# Protein lin-10 (lin-10) in Caenorhabditis elegans

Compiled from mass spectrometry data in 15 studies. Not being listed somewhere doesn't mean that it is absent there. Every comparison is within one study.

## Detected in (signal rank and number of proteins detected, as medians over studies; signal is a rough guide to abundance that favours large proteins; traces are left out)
  young adult — rank 2200 of 5400 (1 study)
  whole organism — rank 2900 of 5100 (3 studies, 2400 to 3100)
  L4 larva — rank 3200 of 6000 (1 study)
  whole animal — rank 3000 of 5000 (3 studies, 2500 to 4100)
  whole body — rank 3300 of 5200 (5 studies, 2700 to 3500)

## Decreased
  day 15 vs day 1 of adulthood, wild type, in whole adult C. elegans worms: 1.5x (n=4)
  200 µg/mL silica nanoparticles vs water mock control, in whole 4-day-old adult Caenorhabditis elegans EG1285 unc-47p::GFP GABAergic reporter worms: 1.8x (n=6)

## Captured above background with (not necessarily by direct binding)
  DAF-16::TurboID pull-down vs control line pull-down, wild-type background, in streptavidin pull-downs of biotinylated proteins from whole Caenorhabditis elegans animals: quantified only in DAF-16 wild type (n=3)

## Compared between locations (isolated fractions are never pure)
  gonad vs intestine, tissue pooled from five worms, in Caenorhabditis elegans: 65x lower (n=4)